## bioB (Biotin synthetase) in Methanococcus maripaludis

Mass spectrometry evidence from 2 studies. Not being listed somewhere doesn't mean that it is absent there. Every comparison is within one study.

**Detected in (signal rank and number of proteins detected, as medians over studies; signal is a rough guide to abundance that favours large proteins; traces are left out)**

  cultured cells  no. 800 of 1200 (2 studies, 470 to 1100)
  cultured cells (Methanococcus maripaludis with Desulfovibrio vulgaris)  no. 1700 of 3000 (1 study)

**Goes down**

  syntrophic coculture of Methanococcus maripaludis and Desulfovibrio vulgaris | HR2 coculture sample 1000 vs ancestral coculture | 2.3-fold (n=5)